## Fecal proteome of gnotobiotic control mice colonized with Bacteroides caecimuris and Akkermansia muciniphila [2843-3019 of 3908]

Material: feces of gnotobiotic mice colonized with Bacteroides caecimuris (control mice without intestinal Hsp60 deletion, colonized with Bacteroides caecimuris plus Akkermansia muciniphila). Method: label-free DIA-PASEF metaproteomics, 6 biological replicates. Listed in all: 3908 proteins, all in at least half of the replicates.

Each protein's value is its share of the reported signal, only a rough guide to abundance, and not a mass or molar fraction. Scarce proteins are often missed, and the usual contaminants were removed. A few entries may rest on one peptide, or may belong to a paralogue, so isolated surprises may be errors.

| gene | protein name | organism | share (ppm) | found in |
| --- | --- | --- | --- | --- |
| Idh1 | Isocitrate dehydrogenase [NADP] cytoplasmic | Mus musculus | 23 | 5/6 |
| A4V03_20120 | Peptidase S41 | Bacteroides caecimuris | 23 | 6/6 |
| A4V03_05975 | 1-acyl-sn-glycerol-3-phosphate acyltransferase | Bacteroides caecimuris | 23 | 4/6 |
| Tm9sf4 | Transmembrane 9 superfamily member 4 | Mus musculus | 23 | 5/6 |
| A4V03_12465 | Transporter | Bacteroides caecimuris | 23 | 5/6 |
| A4V03_11400 | Glycosyl transferase family 2 | Bacteroides caecimuris | 23 | 4/6 |
| Amuc_0452 | RNA helicase | Akkermansia muciniphila | 23 | 6/6 |
| A4V03_18210 | SusC/RagA family protein | Bacteroides caecimuris | 22 | 4/6 |
| prfB | Peptide chain release factor 2 | Akkermansia muciniphila | 22 | 4/6 |
| Amuc_1774 | glycine--tRNA ligase | Akkermansia muciniphila | 22 | 5/6 |
| Serpinb11 | Serpin B11 | Mus musculus | 22 | 6/6 |
| A4V03_17175 | ADP-ribosylglycohydrolase | Bacteroides caecimuris | 22 | 4/6 |
| Samm50 | Sorting and assembly machinery component 50 homolog | Mus musculus | 22 | 5/6 |
| pgl | 6-phosphogluconolactonase | Bacteroides caecimuris | 22 | 5/6 |
| A4V03_14655 | Protease | Bacteroides caecimuris | 22 | 4/6 |
| A4V03_18050 | Beta-xylosidase | Bacteroides caecimuris | 22 | 6/6 |
| Rpl31 | Large ribosomal subunit protein eL31 | Mus musculus | 22 | 5/6 |
| A4V03_09290 | Uracil permease | Bacteroides caecimuris | 22 | 6/6 |
| cmk | Cytidylate kinase | Bacteroides caecimuris | 22 | 4/6 |
| A4V03_18025 | DUF1735 domain-containing protein | Bacteroides caecimuris | 22 | 6/6 |
| A4V03_03490 | Lytic transglycosylase | Bacteroides caecimuris | 22 | 5/6 |
| Amuc_2066 | L-glutamate gamma-semialdehyde dehydrogenase | Akkermansia muciniphila | 22 | 5/6 |
| A4V03_04635 | ATP-binding protein | Bacteroides caecimuris | 22 | 6/6 |
| Tomm40 | Mitochondrial import receptor subunit TOM40 homolog | Mus musculus | 22 | 5/6 |
| ruvA | Holliday junction branch migration complex subunit RuvA | Bacteroides caecimuris | 22 | 4/6 |
| A4V03_05940 | Dehydrogenase | Bacteroides caecimuris | 22 | 5/6 |
| Amuc_0152 | Tubulin/FtsZ GTPase | Akkermansia muciniphila | 22 | 5/6 |
| Nme2 | Nucleoside diphosphate kinase B | Mus musculus | 22 | 3/6 |
| A4V03_08350 | Aerotolerance regulator BatC | Bacteroides caecimuris | 22 | 4/6 |
| A4V03_10925 | Glycosyl transferase | Bacteroides caecimuris | 22 | 3/6 |
| Atp5f1c | ATP synthase F(1) complex subunit gamma, mitochondrial | Mus musculus | 22 | 4/6 |
| A4V03_10865 | Tetratricopeptide repeat protein | Bacteroides caecimuris | 22 | 4/6 |
| A4V03_18165 | dITP/XTP pyrophosphatase | Bacteroides caecimuris | 22 | 4/6 |
| Amuc_0670 | Trypsin-like protein serine protease typically periplasmic contain C-terminal PDZ domain-like protein | Akkermansia muciniphila | 22 | 6/6 |
| A4V03_18710 | Nucleoside transporter/FeoB GTPase Gate domain-containing protein | Bacteroides caecimuris | 22 | 5/6 |
| A4V03_11760 | SAM-dependent methyltransferase | Bacteroides caecimuris | 22 | 4/6 |
| aroK | Shikimate kinase | Bacteroides caecimuris | 22 | 4/6 |
| A4V03_02185 | Uncharacterized protein | Bacteroides caecimuris | 22 | 3/6 |
| Amuc_0079 | Cobyrinic acid ac-diamide synthase | Akkermansia muciniphila | 22 | 3/6 |
| Amuc_1652 | Phosphatidylserine decarboxylase-related | Akkermansia muciniphila | 22 | 3/6 |
| Rpl12 | Large ribosomal subunit protein uL11 | Mus musculus | 22 | 6/6 |
| Fuca1 | Tissue alpha-L-fucosidase | Mus musculus | 22 | 6/6 |
| Retnlb | Resistin-like beta | Mus musculus | 22 | 4/6 |
| Amuc_0680 | Haloacid dehalogenase-like hydrolase | Akkermansia muciniphila | 22 | 3/6 |
| Gpx4 | Phospholipid hydroperoxide glutathione peroxidase GPX4 | Mus musculus | 22 | 6/6 |
| rplP | Large ribosomal subunit protein uL16 | Akkermansia muciniphila | 22 | 5/6 |
| A4V03_10820 | Peptidase | Bacteroides caecimuris | 22 | 4/6 |
| A4V03_00610 | Glycosyl transferase family 2 | Bacteroides caecimuris | 22 | 4/6 |
| A4V03_14170 | SusC/RagA family TonB-linked outer membrane protein | Bacteroides caecimuris | 22 | 6/6 |
| A4V03_01315 | DUF2339 domain-containing protein | Bacteroides caecimuris | 22 | 5/6 |
| Ppt1 | Palmitoyl-protein thioesterase 1 | Mus musculus | 22 | 4/6 |
| Aldh3b2/Aldh3b1 | Aldehyde dehydrogenase family 3 member B2 | Mus musculus | 22 | 5/6 |
| Uqcrh | Cytochrome b-c1 complex subunit 6, mitochondrial | Mus musculus | 21 | 5/6 |
| A4V03_08220 | Ferredoxin | Bacteroides caecimuris | 21 | 4/6 |
| Vcp | Transitional endoplasmic reticulum ATPase | Mus musculus | 21 | 6/6 |
| Stk25 | Serine/threonine-protein kinase 25 | Mus musculus | 21 | 5/6 |
| Ighg1 | Ig gamma-1 chain C region secreted form | Mus musculus | 21 | 5/6 |
| Amuc_1435 | UDP-glucose 6-dehydrogenase | Akkermansia muciniphila | 21 | 5/6 |
| Cfl1 | Cofilin-1 | Mus musculus | 21 | 4/6 |
| Cd177 | CD177 antigen | Mus musculus | 21 | 6/6 |
| Hsd17b11 | Estradiol 17-beta-dehydrogenase 11 | Mus musculus | 21 | 5/6 |
| Reg3g | Regenerating islet-derived protein 3-gamma | Mus musculus | 21 | 6/6 |
| Plcb3 | 1-phosphatidylinositol 4,5-bisphosphate phosphodiesterase beta-3 | Mus musculus | 21 | 5/6 |
| truA | tRNA pseudouridine synthase A | Bacteroides caecimuris | 21 | 4/6 |
| Abcb11 | Bile salt export pump | Mus musculus | 21 | 4/6 |
| Amuc_0820 | ErfK/YbiS/YcfS/YnhG family protein | Akkermansia muciniphila | 21 | 5/6 |
| Gda | Guanine deaminase | Mus musculus | 21 | 5/6 |
| Ndufb3 | NADH dehydrogenase [ubiquinone] 1 beta subcomplex subunit 3 | Mus musculus | 21 | 4/6 |
| Amuc_0520 | Uncharacterized protein | Akkermansia muciniphila | 21 | 6/6 |
| Esyt1 | Extended synaptotagmin-1 | Mus musculus | 21 | 4/6 |
| A4V03_16825 | Alpha-N-acetylglucosaminidase | Bacteroides caecimuris | 21 | 3/6 |
| Amuc_1398 | Hydrogenase accessory protein HypB | Akkermansia muciniphila | 21 | 3/6 |
| Ubr4 | E3 ubiquitin-protein ligase UBR4 | Mus musculus | 21 | 3/6 |
| A4V03_15630 | ATP-binding protein | Bacteroides caecimuris | 21 | 5/6 |
| A4V03_05920 | Protein tyrosine phosphatase | Bacteroides caecimuris | 21 | 6/6 |
| A4V03_19700 | AAA family ATPase | Bacteroides caecimuris | 21 | 3/6 |
| A4V03_19255 | Glycosyltransferase | Bacteroides caecimuris | 21 | 4/6 |
| A4V03_00990 | Multidrug-efflux transporter | Bacteroides caecimuris | 21 | 4/6 |
| A4V03_10760 | Uncharacterized protein | Bacteroides caecimuris | 21 | 5/6 |
| A4V03_13195 | Putative carbohydrate metabolism domain-containing protein | Bacteroides caecimuris | 21 | 6/6 |
| Amuc_1465 | Signal peptidase I | Akkermansia muciniphila | 21 | 5/6 |
| uvrB | UvrABC system protein B | Bacteroides caecimuris | 21 | 4/6 |
| A4V03_16140 | Uncharacterized protein | Bacteroides caecimuris | 21 | 6/6 |
| A4V03_00975 | Sigma-54-dependent Fis family transcriptional regulator | Bacteroides caecimuris | 21 | 4/6 |
| Rps4x | Small ribosomal subunit protein eS4 | Mus musculus | 21 | 4/6 |
| Amuc_2127 | Carbohydrate-selective porin OprB | Akkermansia muciniphila | 21 | 4/6 |
| A4V03_16145 | IPT/TIG domain-containing protein | Bacteroides caecimuris | 21 | 5/6 |
| Amuc_0227 | Alginate export domain-containing protein | Akkermansia muciniphila | 20 | 5/6 |
| A4V03_12050 | Ferrous iron transport protein B | Bacteroides caecimuris | 20 | 4/6 |
| Psmb7 | Proteasome subunit beta type-7 | Mus musculus | 20 | 3/6 |
| Ehhadh | Peroxisomal bifunctional enzyme | Mus musculus | 20 | 3/6 |
| A4V03_15540 | ABC transporter ATP-binding protein | Bacteroides caecimuris | 20 | 4/6 |
| leuC | 3-isopropylmalate dehydratase large subunit | Akkermansia muciniphila | 20 | 6/6 |
| A4V03_08180 | SusC/RagA family protein | Bacteroides caecimuris | 20 | 4/6 |
| A4V03_05025 | Nucleotidyl transferase AbiEii/AbiGii toxin family protein | Bacteroides caecimuris | 20 | 5/6 |
| Aph1a | Gamma-secretase subunit APH-1A | Mus musculus | 20 | 5/6 |
| murB | Multifunctional fusion protein | Akkermansia muciniphila | 20 | 5/6 |
| Atp5mf | ATP synthase F(0) complex subunit f, mitochondrial | Mus musculus | 20 | 5/6 |
| Serping1 | Plasma protease C1 inhibitor | Mus musculus | 20 | 3/6 |
| Glrx | Glutaredoxin-1 | Mus musculus | 20 | 6/6 |
| lspA | Lipoprotein signal peptidase | Akkermansia muciniphila | 20 | 5/6 |
| Ndufv1 | NADH dehydrogenase [ubiquinone] flavoprotein 1, mitochondrial | Mus musculus | 20 | 4/6 |
| A4V03_19275 | Glycosyl transferase family A | Bacteroides caecimuris | 20 | 4/6 |
| Rps25 | Small ribosomal subunit protein eS25 | Mus musculus | 20 | 6/6 |
| Mbl2 | Mannose-binding protein C | Mus musculus | 20 | 5/6 |
| Amuc_0057 | UvrB/UvrC protein | Akkermansia muciniphila | 20 | 4/6 |
| A4V03_02195 | TIGR01212 family radical SAM protein | Bacteroides caecimuris | 20 | 4/6 |
| menB | 1,4-dihydroxy-2-naphthoyl-CoA synthase | Akkermansia muciniphila | 20 | 4/6 |
| A4V03_14195 | Glycosyl hydrolase | Bacteroides caecimuris | 20 | 6/6 |
| A4V03_15595 | Anticodon nuclease | Bacteroides caecimuris | 20 | 4/6 |
| Baiap2l1 | BAR/IMD domain-containing adapter protein 2-like 1 | Mus musculus | 20 | 3/6 |
| A4V03_02580 | TPM domain-containing protein | Bacteroides caecimuris | 20 | 4/6 |
| Cfap52 | Cilia- and flagella-associated protein 52 | Mus musculus | 20 | 3/6 |
| Rpl6 | Large ribosomal subunit protein eL6 | Mus musculus | 20 | 6/6 |
| Slc9a3 | Sodium/hydrogen exchanger 3 | Mus musculus | 20 | 4/6 |
| Bphl | Serine hydrolase BPHL | Mus musculus | 20 | 3/6 |
| A4V03_05265 | Uncharacterized protein | Bacteroides caecimuris | 20 | 3/6 |
| A4V03_20090 | SusC/RagA family protein | Bacteroides caecimuris | 20 | 4/6 |
| A4V03_10105 | Lipase | Bacteroides caecimuris | 20 | 5/6 |
| infA | Translation initiation factor IF-1 | Bacteroides caecimuris | 20 | 4/6 |
| Ppp1ca/Ppp1cb/Ppp1cc | Serine/threonine-protein phosphatase PP1-alpha catalytic subunit | Mus musculus | 20 | 6/6 |
| Psap | Prosaposin | Mus musculus | 20 | 4/6 |
| Pkd1 | Polycystin-1 | Mus musculus | 20 | 5/6 |
| Rtn3 | Reticulon-3 | Mus musculus | 20 | 4/6 |
| A4V03_08280 | DUF490 domain-containing protein | Bacteroides caecimuris | 20 | 5/6 |
| A4V03_14135 | MmcQ/YjbR family DNA-binding protein | Bacteroides caecimuris | 20 | 4/6 |
| Amuc_0229 | Uncharacterized protein | Akkermansia muciniphila | 20 | 3/6 |
| Serinc2 | Serine incorporator 2 | Mus musculus | 20 | 4/6 |
| S100a9 | Protein S100-A9 | Mus musculus | 20 | 4/6 |
| Tagln2 | Transgelin-2 | Mus musculus | 20 | 5/6 |
| A4V03_02345 | Rhamnogalacturonan acetylesterase | Bacteroides caecimuris | 20 | 4/6 |
| dnaA | Chromosomal replication initiator protein DnaA | Bacteroides caecimuris | 19 | 6/6 |
| Amuc_1558 | Zinc metalloprotease | Akkermansia muciniphila | 19 | 5/6 |
| Amuc_0501 | TDP-4-keto-6-deoxy-D-glucose transaminase | Akkermansia muciniphila | 19 | 4/6 |
| A4V03_11370 | exo-alpha-sialidase | Bacteroides caecimuris | 19 | 5/6 |
| Amuc_1414 | Polysaccharide export protein | Akkermansia muciniphila | 19 | 4/6 |
| Amuc_2020 | LAO/AO transport system ATPase | Akkermansia muciniphila | 19 | 5/6 |
| A4V03_14180 | Glycoside hydrolase | Bacteroides caecimuris | 19 | 5/6 |
| A4V03_12200 | Molybdenum ABC transporter ATP-binding protein | Bacteroides caecimuris | 19 | 4/6 |
| Tars1 | Threonine--tRNA ligase 1, cytoplasmic | Mus musculus | 19 | 4/6 |
| A4V03_13065 | DUF4290 domain-containing protein | Bacteroides caecimuris | 19 | 3/6 |
| A4V03_13855 | Acetyltransferase | Bacteroides caecimuris | 19 | 4/6 |
| Mtnd4 | NADH-ubiquinone oxidoreductase chain 4 | Mus musculus | 19 | 6/6 |
| Cpt1a | Carnitine O-palmitoyltransferase 1, liver isoform | Mus musculus | 19 | 5/6 |
| Ugt1a6 | UDP-glucuronosyltransferase 1A6 | Mus musculus | 19 | 5/6 |
| A4V03_17675 | Glycosyltransferase | Bacteroides caecimuris | 19 | 4/6 |
| Sec11a | Signal peptidase complex catalytic subunit SEC11A | Mus musculus | 19 | 5/6 |
| Pygb | Glycogen phosphorylase, brain form | Mus musculus | 19 | 5/6 |
| A4V03_07345 | Xylanase | Bacteroides caecimuris | 19 | 4/6 |
| Itgb6 | Integrin beta-6 | Mus musculus | 19 | 3/6 |
| Cyb5b | Cytochrome b5 type B | Mus musculus | 19 | 5/6 |
| A4V03_01220 | Peptidyl-prolyl cis-trans isomerase | Bacteroides caecimuris | 19 | 5/6 |
| Amuc_1694 | Cytochrome d ubiquinol oxidase, subunit II | Akkermansia muciniphila | 19 | 4/6 |
| A4V03_19125 | Chondroitinase | Bacteroides caecimuris | 19 | 4/6 |
| A4V03_13345 | DUF6249 domain-containing protein | Bacteroides caecimuris | 19 | 5/6 |
| A4V03_15025 | RagB/SusD family nutrient uptake outer membrane protein | Bacteroides caecimuris | 19 | 4/6 |
| Rpl22 | Large ribosomal subunit protein eL22 | Mus musculus | 19 | 6/6 |
| Psmc2 | 26S proteasome regulatory subunit 7 | Mus musculus | 19 | 4/6 |
| A4V03_00385 | ABC transporter ATP-binding protein | Bacteroides caecimuris | 19 | 5/6 |
| Amuc_0914 | Cupin 2 conserved barrel domain protein | Akkermansia muciniphila | 19 | 5/6 |
| A4V03_18910 | Chondroitinase | Bacteroides caecimuris | 19 | 4/6 |
| A4V03_02045 | 4Fe-4S dicluster domain-containing protein | Bacteroides caecimuris | 19 | 4/6 |
| A4V03_09365 | Cation transporter | Bacteroides caecimuris | 19 | 4/6 |
| lepA | Elongation factor 4 | Akkermansia muciniphila | 19 | 4/6 |
| Cat | Catalase | Mus musculus | 19 | 6/6 |
| Tubb4b | Tubulin beta-4B chain | Mus musculus | 19 | 5/6 |
| Hkdc1 | Hexokinase HKDC1 | Mus musculus | 19 | 5/6 |
| nth | Endonuclease III | Bacteroides caecimuris | 19 | 4/6 |
| lipB | Octanoyltransferase | Bacteroides caecimuris | 19 | 4/6 |
| A4V03_19260 | Glycosyltransferase | Bacteroides caecimuris | 19 | 4/6 |
| Gpx6 | Glutathione peroxidase 6 | Mus musculus | 19 | 5/6 |
| Amuc_1227 | Nucleoid-associated protein Amuc_1227 | Akkermansia muciniphila | 19 | 5/6 |
| Amuc_0342 | OsmC family protein | Akkermansia muciniphila | 19 | 5/6 |
| Etfdh | Electron transfer flavoprotein-ubiquinone oxidoreductase, mitochondrial | Mus musculus | 19 | 3/6 |
| Pcyox1 | Prenylcysteine oxidase 1 | Mus musculus | 19 | 4/6 |
| Slc7a9 | b(0,+)-type amino acid transporter 1 | Mus musculus | 19 | 5/6 |
| Amuc_0238 | Beta-lactamase domain protein | Akkermansia muciniphila | 19 | 4/6 |